Title: CL 36:3_38:5

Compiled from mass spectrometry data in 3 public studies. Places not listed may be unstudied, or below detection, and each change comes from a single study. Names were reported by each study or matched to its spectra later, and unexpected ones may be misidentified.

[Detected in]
  whole body (Haemonchus contortus)	1 study
  brain (Mus musculus)	1 study
  ear skin (Mus musculus)	1 study
  eye (Mus musculus)	1 study
  testis (Mus musculus)	1 study
  adipose tissue (Mus musculus)	1 study